Polar metabolites in mouse liver tissue

Livers from untreated young adult mice of a mixed C57BL/6J;129/SvJ background were snap frozen, extracted for polar metabolites and measured by hydrophilic interaction LC-MS. The liver runs the full urea cycle. Its arginase rapidly converts arginine to ornithine and urea, and it is the main site of one-carbon metabolism through betaine and S-adenosylmethionine.

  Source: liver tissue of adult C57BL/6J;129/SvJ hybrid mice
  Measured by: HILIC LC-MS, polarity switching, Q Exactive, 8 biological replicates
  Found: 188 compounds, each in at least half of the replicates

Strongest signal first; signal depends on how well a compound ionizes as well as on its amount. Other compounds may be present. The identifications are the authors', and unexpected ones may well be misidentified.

  Betaine
  Carnitine
  CAR 2:0
  Phosphocholine
  Glutathione
  Taurine
  Glycerophosphocholine
  Creatine
  Glutamine
  Proline
  Lactic acid
  Malic acid
  Nicotinamide
  Gluconic acid
  Histidine
  Choline
  5-Aminovaleric acid
  Glutamic acid
  Valine
  Alanine
  CAR 4:0
  Adenosine
  Phenylalanine
  4-Guanidinobutanoic acid
  AMP
  Glycerol 3-phosphate
  Citric acid
  Leucine
  CAR 3:0
  Succinic acid
  Deoxycarnitine
  Glucose
  Glycerophosphoglycerol
  Threonine
  Hypoxanthine
  CAR 4:0;OH
  S-Adenosylhomocysteine
  Isoleucine
  Creatinine
  Tyrosine
  Sarcosine
  Adenine
  Inosine
  Pyroglutamic acid
  N-Acetylglutamic acid
  Glutarylcarnitine
  NAD+
  Tryptophan
  Pipecolic acid
  Glutathione disulfide
  Methionine
  Aminoadipic acid
  UMP
  Lysine
  5'-Methylthioadenosine
  Uric acid
  UDP-glucose
  Xanthine
  UDP-N-acetylglucosamine
  Citrulline
  Aspartic acid
  beta-Alanine
  N-Acetylhistidine
  Fumaric acid
  Glucose 6-phosphate
  N6,N6,N6-Trimethyllysine
  N-Acetylglutamine
  CAR 18:1
  Glycerophosphoethanolamine
  N2-Acetylornithine
  Uridine
  Succinylcarnitine or Methylmalonylcarnitine
  NADH
  CAR 5:0;OH
  IMP
  ADP-ribose
  4-Hydroxyproline
  Ureidopropionic acid
  Guanosine
  GMP
  ADP
  Ornithine
  Ophthalmic acid
  CAR 5:0
  Fructose 6-phosphate
  Dimethylarginine
  CAR 16:0
  Thiamine
  CAR 3:0;DC
  N-Acetylserine
  Glycine
  Cysteinylglycine
  S-Adenosylmethionine
  Phosphoethanolamine
  FAD
  CDP-choline
  Pentose phosphate
  N6-Acetyllysine
  4-Hydroxyphenyllactic acid
  Guanidinosuccinic acid
  Sedoheptulose 7-phosphate
  Pantothenic acid
  CAR 16:1
  N-Acetylaspartic acid
  CoA
  Cytidine
  gamma-Glutamylvaline
  Serine
  Homocitrulline
  Cyclic ADP-ribose
  XMP
  CAR 14:0
  Glucuronic acid
  CAR 18:0
  Acetyl-CoA
  N-Acetylneuraminic acid
  Aconitic acid
  Asparagine
  Nicotinamide riboside
  Hippuric acid
  N-Acetylasparagine
  gamma-Glutamylproline
  CAR 14:1
  CMP
  gamma-Glutamylcysteine
  Hexanoylglycine
  2-Oxoglutaric acid
  NADP+
  CDP-ethanolamine
  Uracil
  Phenol sulfate
  Glycerophosphoinositol
  NADPH
  Cystathionine
  Phosphoenolpyruvic acid
  Pseudouridine
  Indoxyl sulfate
  Guanine
  2-Phosphoglyceric acid or 3-Phosphoglyceric acid
  Hypotaurine
  N-Acetylhexosamine
  Dihydroxyacetone phosphate or Glyceraldehyde 3-phosphate
  Glycylglycine
  N-Acetylarginine
  N-Acetylmethionine
  N-Acetylhexosamine phosphate
  Orotidine
  ATP
  N-Acetylphenylalanine
  Anserine
  Homoarginine
  Argininosuccinic acid
  Orotic acid
  GDP-glucose
  Dihydroorotic acid
  Hexosamine phosphate
  gamma-Glutamylglycine
  UDP
  3-Hydroxytrimethyllysine
  Indole-3-lactic acid
  Succinyladenosine
  CAR 16:1;OH
  GDP-fucose
  CAR 14:1;OH
  NMN
  4-Hydroxyphenylpyruvic acid
  gamma-Glutamylphenylalanine
  Adenylosuccinic acid
  Methionine sulfoxide
  cAMP
  CMP-N-acetylneuraminic acid
  CAR 16:2;OH
  Indole-3-pyruvic acid
  dTMP
  epsilon-(gamma-Glutamyl)lysine
  N-Formylkynurenine
  Kynurenine
  AICAR
  GDP
  Kynurenic acid
  N-Carbamoylaspartic acid
  S-(2-Succinyl)cysteine
  N-Acetylaspartylglutamic acid
  Homocysteine
  Xanthosine
  S-Succinylglutathione
  Hexanoylglutamine
  Xanthurenic acid

Betaine heads the list, consistent with hepatic choline oxidation and betaine-dependent methylation, and reduced glutathione is unusually prominent, as expected for the liver. N-acetylglutamic acid, the required activator of the first urea cycle enzyme, is also detected.